## Caenorhabditis elegans yars-1 (Tyrosine--tRNA ligase)

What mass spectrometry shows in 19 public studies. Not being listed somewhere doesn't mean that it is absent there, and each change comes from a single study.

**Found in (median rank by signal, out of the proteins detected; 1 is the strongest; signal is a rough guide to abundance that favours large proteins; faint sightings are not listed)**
  young adult  no. 600 of 5200 (2 studies, 480 to 730)
  whole animal  no. 680 of 5000 (3 studies, 640 to 710)
  dauer larva  no. 610 of 3100 (1 study)
  whole body  no. 770 of 4900 (6 studies, 550 to 1500)
  larva  no. 650 of 3300 (1 study)
  adult worm  no. 530 of 2100 (1 study)
  gonad  no. 780 of 2500 (1 study)
  whole organism  no. 1100 of 4000 (4 studies, 580 to 1500)
  intestine  no. 980 of 2100 (1 study)

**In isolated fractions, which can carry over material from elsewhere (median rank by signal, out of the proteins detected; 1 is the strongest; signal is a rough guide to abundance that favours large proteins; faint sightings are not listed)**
  whole-animal lysate, insoluble fraction  no. 390 of 2700 (1 study)
  whole-animal lysate, soluble fraction  no. 1000 of 4000 (1 study)

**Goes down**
  insoluble fraction of lysate from non-synchronized hsp-17 deletion Caenorhabditis elegans heated at 37 °C; added Sip1 vs no added chaperone: 1.7x (n=4)